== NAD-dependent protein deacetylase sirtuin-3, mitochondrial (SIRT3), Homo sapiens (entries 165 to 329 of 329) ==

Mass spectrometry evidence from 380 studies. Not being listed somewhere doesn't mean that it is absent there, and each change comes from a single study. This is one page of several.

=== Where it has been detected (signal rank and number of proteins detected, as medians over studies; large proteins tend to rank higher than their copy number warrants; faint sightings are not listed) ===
* pericytes (Homo sapiens with Human immunodeficiency virus 1 with Severe acute respiratory syndrome coronavirus 2)	no. 4200 of 6500 (1 study)
* T-REx-293 cells	no. 4900 of 8900 (1 study)
* A549 cells (Homo sapiens with Human adenovirus C serotype 5)	no. 3900 of 5600 (1 study)
* A549-hACE2 cells (Homo sapiens with Severe acute respiratory syndrome coronavirus 2)	no. 4300 of 6700 (1 study)
* valve interstitial cells	no. 4600 of 7600 (1 study)
* cultured adipocytes	no. 4100 of 6000 (1 study)
* organotypic epidermis	no. 4300 of 6700 (1 study)
* HFFF2 cells (Homo sapiens with Human betaherpesvirus 5)	no. 4400 of 6800 (1 study)
* N/TERT-1 keratinocytes	no. 4400 of 6900 (1 study)
* HEK293T cells	no. 4700 of 8000 (8 studies, middle half 3800 to 5200)
* RC-K8 cells	no. 4700 of 7800 (1 study)
* prostate cancer cells	no. 4900 of 8400 (2 studies, 4500 to 5200)
* embryoid bodies	no. 5200 of 9500 (1 study)
* cervical squamous cell carcinoma cells	no. 4200 of 6300 (1 study)
* glioma stem cells	no. 4900 of 8500 (2 studies, 4700 to 5100)
* CD34+ hematopoietic stem/progenitor cells	no. 4500 of 7000 (1 study)
* placenta barrier model	no. 4500 of 7000 (1 study)
* SUM159PT cells	no. 4500 of 7200 (1 study)
* HFFF2 cells	no. 4400 of 6700 (1 study)
* umbilical vein endothelial cells	no. 4400 of 6500 (1 study)
* esophagus	no. 4200 of 6000 (1 study)
* neural progenitor cells	no. 4400 of 6500 (2 studies, 3800 to 4900)
* induced pluripotent stem cells	no. 4800 of 7700 (9 studies, middle half 4300 to 5000)
* SW620 cells	no. 4500 of 6800 (1 study)
* HAP1 cells	no. 4900 of 8100 (4 studies, 4600 to 5500)
* iPSC-derived neural cells	no. 5000 of 8300 (1 study)
* microglia	no. 4600 of 7200 (1 study)
* NCI-H929 cells	no. 5100 of 8500 (1 study)
* Flp-In T-REx 293 cells	no. 5000 of 8300 (1 study)
* lung	no. 5200 of 8800 (3 studies, 1600 to 6400)
* fibroblasts	no. 4700 of 7200 (2 studies, 4100 to 5300)
* DLD-1 cells	no. 5200 of 8900 (3 studies, 4500 to 5400)
* HCT116 cells	no. 4900 of 7800 (7 studies, 2900 to 6500)
* HEK293 cells	no. 5200 of 8700 (5 studies, 4200 to 6000)
* lymphoma cell lines	no. 5300 of 9100 (1 study)
* iPSC-derived neuronal cells	no. 4900 of 7600 (1 study)
* retinal pigment epithelium	no. 4700 of 7100 (1 study)
* DAOY cells	no. 4700 of 7000 (1 study)
* hippocampal graft (Homo sapiens with Mus musculus)	no. 4900 of 7600 (1 study)
* MCF7 cells	no. 5000 of 8000 (5 studies, 4100 to 5600)
* Jurkat cells	no. 5100 of 8300 (2 studies, 5100 to 5200)
* white matter	no. 4700 of 6900 (1 study)
* MDA-MB-231 cells	no. 5500 of 9300 (2 studies, 4900 to 6100)
* SaOS-2 cells	no. 4800 of 7000 (1 study)
* medulloblastoma	no. 4800 of 7200 (1 study)
* skin fibroblasts	no. 4900 of 7300 (2 studies, 3700 to 6100)
* MDA-MB-468 cells	no. 5900 of 11000 (1 study)
* D283 Med cells	no. 5600 of 9600 (1 study)
* colon goblet cells	no. 4700 of 6800 (1 study)
* MM.1S cells	no. 5000 of 7600 (2 studies, 4900 to 5200)
* melanoma	no. 5000 of 7300 (1 study)
* TT cells	no. 5200 of 8100 (1 study)
* JJN-3 cells	no. 5300 of 8400 (1 study)
* NALM-6 cells	no. 5300 of 8100 (1 study)
* ovarian tumor	no. 5600 of 8900 (1 study)
* SNU-C5 cells (Homo sapiens with Escherichia coli)	no. 5600 of 9100 (1 study)
* SNU-C5 cells	no. 5300 of 8000 (1 study)
* foreskin fibroblasts	no. 5600 of 9000 (1 study)
* colorectal tumor	no. 5900 of 10000 (1 study)
* NCI-H1975 cells	no. 5300 of 7900 (1 study)
* lung endothelial cells	no. 5500 of 8500 (1 study)
* BLM cells	no. 5300 of 7700 (1 study)
* H441 cells	no. 5200 of 7600 (1 study)
* SK-MEL-2 cells	no. 5400 of 8000 (1 study)
* kidney endothelial cells	no. 5600 of 8500 (1 study)
* cardiac endothelial cells	no. 5600 of 8400 (1 study)
* COR-L24 cells	no. 5700 of 8500 (1 study)
* iPSC-derived macrophages	no. 6000 of 9100 (1 study)
* endothelial colony forming cells	no. 5700 of 8300 (1 study)
* liver endothelial cells	no. 5800 of 8400 (1 study)
* blood outgrowth endothelial cells	no. 5800 of 8300 (1 study)
* SK-MEL-28 cells	no. 7100 of 11000 (1 study)

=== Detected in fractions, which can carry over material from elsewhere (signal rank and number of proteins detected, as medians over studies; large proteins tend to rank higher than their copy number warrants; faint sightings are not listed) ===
* SH-SY5Y cells, mitochondria	no. 830 of 3000 (1 study)
* glioblastoma cells, mitochondria-associated membranes	no. 1900 of 7500 (1 study)
* engineered vascular tissue, ECM-enriched extract (guanidine)	no. 2300 of 7800 (1 study)

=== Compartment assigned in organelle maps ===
* mitochondrion	U2OS cells, NCI-H1568 cells, NCI-H1975 cells, NCI-H2009 cells, Flp-In 293 cells, MRC-5 cells, HFFF2 cells, fibroblasts, liver, HEK293 cells, SGBS adipocytes, THP-1 cells, iNeurons, A549 cells

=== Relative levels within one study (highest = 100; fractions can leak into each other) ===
* soft tissue cancer cell lines 100, prostate cancer cell lines 92, endometrium cancer cell lines 75, biliary tract cancer cell lines 75, down to urinary tract cancer cells 43
* HCC1419 cells 100, MDA-MB-157 cells 96, T47D cells 72, MCF7 cells 67, down to SUM149PT cells 45
* MDA-MB-453 cells 100, MDA-MB-231 cells 53, HCC2157 cells 47, HCC1599 cells 42, down to SUM185PE cells 18
* hepatocytes 100, Kupffer cells 15, hepatic stellate cells 5, liver sinusoidal endothelial cells 3
* SK-MEL-3 cells 100, G-361 cells 62, SH-4 cells 50, SK-MEL-1 cells 42, down to RPMI-7951 cells 33
* Kasumi-10 cells 100, MHH-CALL-4 cells 93, TMD5 cells 91, COG-LL-355h cells 87, down to Jurkat cells 21
* KYSE-270 cells 100, SU.86.86 cells 86, TT cells 47, COR-L24 cells 46
* fractions of MDA-MB-231 cells: motile vesicles 100, blebbisomes 53, large extracellular vesicles 22, small extracellular vesicles 12

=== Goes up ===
* human 1BR3-hTERT immortalized fibroblasts | 6 Gy irradiation (48 h) vs untreated, in PBRM1 knockout cells | 1.4× (n=2)
* human 22Rv1 prostate cancer cells vs human RWPE-1 benign prostate epithelial cells | 22Rv1 prostate cancer cells vs benign RWPE-1 cells, both in MEM | 1.6× (n=3)
* 10-week cortical organoids differentiated from human induced pluripotent stem cells vs human induced pluripotent stem cells (UCLiOO017-A-1 line) | cortical organoids (IDMA medium) vs undifferentiated iPSCs | 2.1× (n=3)
* 10-week cortical organoids differentiated from human induced pluripotent stem cells vs human induced pluripotent stem cells (UCLiOO017-A-1 line) | cortical organoids (BrainPhys medium) vs undifferentiated iPSCs | 2.6× (n=3)
* adipocytes differentiated in culture from stromal vascular fraction cells of human subcutaneous adipose tissue | rosiglitazone vs solvent control | 3.4× (n=7)
* human HCC827 lung adenocarcinoma cells | gefitinib-resistant HCC827/GR vs parental HCC827 | 2.2× (n=3)
* human HL-60 acute myeloid leukemia cells | venetoclax-azacitidine resistant subline vs parental | 1.5× (n=4)
* human HMC3 microglial cells | Torin2 (24 h) vs DMSO | 2.2× (n=3)
* human HT-1080 fibrosarcoma cells | elesclomol with CuCl2 vs vehicle (DMSO) | 1.5× (n=3)
* human Huh7 hepatoma cells | MERS-CoV infection (24 h) vs mock | 2× (n=3)
* NP-40-insoluble fraction of human IMR90 lung fibroblasts | replicative senescent vs proliferative | 1.7× (n=4)
* NP-40-insoluble fraction of human IMR90 lung fibroblasts | replicative senescent vs proliferative, both ATP-supplemented | 1.7× (n=4)
* proliferative early-passage human IMR90 lung fibroblasts | Inflachromene (5 days) vs untreated | 1.7× (n=3)
* proliferative early-passage human IMR90 lung fibroblasts | serum starvation (0.01% FBS, 1 day) vs complete medium | 1.5× (n=3)
* induced hepatocytes differentiated from human iPSCs in culture vs human induced pluripotent stem cells | induced hepatocytes vs iPSCs, both control | 1.6× (n=5)
* human hiPSC-derived Ngn2-induced neurons vs human hiPSCs | Ngn2-induced neurons (18 days) vs hiPSCs | 1.9× (n=2)
* human iPSC-derived NGN2-induced glial-free excitatory neurons (igNeurons) differentiated from iPSCs | day 40 neurons vs undifferentiated iPSCs | 5.4× (n=3)
* human iPSC-derived cells carrying doxycycline-inducible NGN2, cultured feeder-free | day 7 of neuronal induction vs undifferentiated iPSCs | 1.8× (n=3)
* human iPSC-derived cells carrying doxycycline-inducible NGN2, cultured feeder-free | day 14 of neuronal induction vs undifferentiated iPSCs | 2.2× (n=3)
* human iPSC-derived cardiomyocytes | day 60 vs day 5 of maturation, cTnC D65A mutant | 2× (n=3)
* human induced pluripotent stem cells differentiated into keratinocytes in culture | day 17 of differentiation vs day 0 | 2.2× (n=5)
* human KOLF2.1J iPSCs differentiated into neurons in culture | day 14 of neuronal differentiation vs undifferentiated iPSCs | 1.6× (n=5)
* human KOLF2.1J iPSCs differentiated into neurons in culture | day 21 of neuronal differentiation vs undifferentiated iPSCs | 2.3× (n=5)
* human KOLF2.1J iPSCs differentiated into neurons in culture | day 28 of neuronal differentiation vs undifferentiated iPSCs | 2.1× (n=5)
* human NGN3-inducible iPSC-derived neurons (NGN3m line) differentiated in culture | day 5 vs day 3 of doxycycline-induced NGN3 differentiation | quantified only in Day 5 (n=3)
* human Ff-I01 iPSCs differentiated into hepatocyte-like cells in 2D culture | day 11 of differentiation vs day 0 iPSCs | 1.4× (n=3)
* human Ff-I01 iPSCs differentiated into hepatocyte-like cells in 2D culture | day 13 of differentiation vs day 0 iPSCs | 1.8× (n=3)
* human Ff-I01 iPSCs differentiated into hepatocyte-like cells in 2D culture | day 17 of differentiation vs day 0 iPSCs | 1.7× (n=2)
* fresh-frozen tumour tissue from patients with liver or bile duct cancers | hepatocellular carcinoma vs intrahepatic cholangiocarcinoma on normal liver | 2.7× (n=6)
* human LNCaP prostate cancer cells vs human RWPE-1 benign prostate epithelial cells | LNCaP prostate cancer cells vs benign RWPE-1 cells, both in MEM | 2.5× (n=3)
* human LNCaP cells | compound T (48 h) vs DMSO | 1.5× (n=3)
* human LUHMES cells differentiated towards neurons in culture | day 15 of differentiation vs day 0, wild type | 3.7× (n=3)
* human MCF7 breast cancer cells | long-term estrogen-deprived (LTED) cells in their own estrogen-free medium vs parental cells in normal medium | 1.5× (n=3)
* human MCF7 breast cancer cells | long-term estrogen deprivation vs parental regular medium | 1.5× (n=3)
* human MM1.S multiple myeloma cells | dexamethasone plus spironolactone 10 µM vs solvent control | 1.6× (n=4)
* human MM.1S multiple myeloma cells | E14 (1 µM, 18 h) vs DMSO | 1.7× (n=4)
* human PANC-1 pancreatic cancer cells | PRLX-93936 (500 nM, 10 h) vs DMSO | 1.5× (n=3)
* human PaTu-8988T pancreatic cancer cells | 5 uM brequinar (24 h) vs DMSO | 1.3× (n=3)
* human PC3 prostate cancer cells vs human RWPE-1 benign prostate epithelial cells | PC3 prostate cancer cells vs benign RWPE-1 cells, both in MEM | 2× (n=3)
* human ReNcell neural stem cells differentiated into neurons | day 3 vs day 0 of neuronal induction, 2D culture | 1.5× (n=2)
* human ReNcell neural stem cells differentiated into neurons | day 8 vs day 0 of neuronal induction, 2D culture | 1.8× (n=2)
* human ReNcell neural stem cells differentiated into neurons | day 18 vs day 0 of neuronal induction, 2D culture | 1.9× (n=2)
* human ReNcell neural stem cells differentiated into neurons | day 3 vs day 0 of neuronal induction, 3D culture | 1.6× (n=2)
* human ReNcell neural stem cells differentiated into neurons | day 8 vs day 0 of neuronal induction, 3D culture | 1.6× (n=2)
* in vitro differentiated human SGBS adipocytes | 10 µM TBBPS vs DMSO (8 days) | 1.5× (n=4)
* human SH-SY5Y neuroblastoma cells | retinoic acid in 10% FBS for 6 days vs undifferentiated | 2.7× (n=3)
* human SH-SY5Y neuroblastoma cells | retinoic acid then retinoic acid plus TPA in 10% FBS for 6 days vs undifferentiated | 2.2× (n=3)
* human SH-SY5Y neuroblastoma cells | differentiation for 10 days vs undifferentiated, wild type | 1.9× (n=3)
* vastus lateralis skeletal muscle of adult men | long-term endurance training vs untrained, in men | 1.4× (n=9)
* formalin-fixed paraffin-embedded soft tissue sarcoma tumours from patients | leiomyosarcoma vs undifferentiated pleomorphic sarcoma | 2.6× (n=10)
* human SW620 colorectal adenocarcinoma cells vs human SW480 colorectal adenocarcinoma cells | SW620 vs SW480 cells | 1.3× (n=3)

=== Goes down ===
* primary B cells isolated from human peripheral blood and cultured | EBV infection (2 days) vs uninfected | 2× (n=3)
* primary B cells isolated from human peripheral blood and cultured | EBV infection (4 days) vs uninfected | 1.9× (n=3)
* primary B cells isolated from human peripheral blood and cultured | EBV infection (7 days) vs uninfected | 2.1× (n=3)
* primary B cells isolated from human peripheral blood and cultured | EBV infection (14 days) vs uninfected | 2× (n=3)
* primary B cells isolated from human peripheral blood and cultured | EBV infection (28 days) vs uninfected | 1.9× (n=3)
* colorectal carcinoma tissue vs colorectal adenoma tissue | colorectal cancer vs adenoma | 1.9× (n=30)
* microdissected parenchymal regions of pancreas from pancreatic ductal adenocarcinoma patients | neoplastic parenchyma vs histologically healthy acinar parenchyma | 2.1× (n=9)
* human HCT116 colorectal cancer cells | BRG1 knockout after 8 months vs early time point | 1.5× (n=2)
* human HEK293 Flp-In T-REx cells with tetracycline-induced KRAS-APEX2 fusion | KRAS G13D vs wild-type KRAS expression | 1.6× (n=3)
* human HEK293 cells | COX6B1 knockout vs wild type | 1.6× (n=3)
* human HEK293 cells | ATP5F1B knockout vs wild type | 1.9× (n=3)
* human Hep3B hepatoma cells with endogenous PNPLA3 (HiBiT-tagged) | PNPLA3-I148M vs wild-type PNPLA3 | 1.4× (n=8)
* immature hepatocytes (day 16 of differentiation) derived from human embryonic stem cells | HNF4A DNA-binding domain deletion vs wild type, at day 16 | 1.7× (n=4)
* H9 human embryonic stem cells differentiating into induced neurons by NGN2 induction | day 1 vs day 0 of neuronal differentiation | 1.3× (n=2)
* human Ff-I01 iPSCs differentiated into hepatocyte-like cells in 2D culture | day 4 of differentiation vs day 0 iPSCs | 1.6× (n=2)
* liver tissue from patients with hepatocellular carcinoma | hepatocellular carcinoma tumor vs adjacent non-tumor tissue | 2.9× (n=124)
* formalin-fixed paraffin-embedded liver tissue from patients with hepatocellular carcinoma | lymphocyte-rich hepatocellular carcinoma vs adjacent normal tissue | 1.7× (n=13)
* early-stage non-small cell lung cancer tumours | squamous cell carcinoma vs adenocarcinoma | 1.4× (n=32)
* early-stage non-small cell lung cancer tumours | large cell carcinoma vs adenocarcinoma | 1.4× (n=22)
* early-stage non-small cell lung cancer tumours | large cell neuroendocrine carcinoma vs adenocarcinoma | 1.6× (n=10)
* human induced pluripotent stem cell-derived retinal pigment epithelium monolayers | 48 h after enzymatic dissociation vs undissociated monolayer | 1.4× (n=3)
* human U251 glioblastoma cells under continuous temozolomide treatment | temozolomide for 21 days vs untreated | 1.6× (n=5)

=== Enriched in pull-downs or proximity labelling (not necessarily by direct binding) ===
* streptavidin pull-downs of mitochondrial fractions from human cultured cells expressing TurboID (BF) fusions | NDUFA9 pull-down vs mitochondrial-targeted control, empty vector, DMSO | 2.4× (n=3)
* antibody-guided proximity-labeling pull-downs from human HEK293T cells | anti-SSBP1 antibody vs control IgG | quantified only in SSBP1 antibody (n=3)

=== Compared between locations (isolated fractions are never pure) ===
* extracellular vesicles isolated by density gradient from postmortem brain tissue of individuals with Alzheimer's disease | density fraction 7 (mitochondria-enriched EVs) vs fraction 4 (endo-lysosomal-enriched EVs) | 4.6× higher (n=8)
* Homo sapiens CD4+ T cells | membrane/organelle fraction vs cytosol, resting cells | 6× higher (n=3)
* Homo sapiens | hepatic stellate cells vs hepatocytes | 19× lower (n=3)
* Homo sapiens | HepG2 cells vs PH5CH hepatocytes | 3.6× higher (n=3)
* Homo sapiens | liver sinusoidal endothelial cells vs hepatocytes | 26× lower (n=3)
* extracellular vesicles from human MDA-MB-231 breast cancer cells | MoVes vs small EVs | 9× higher (n=3)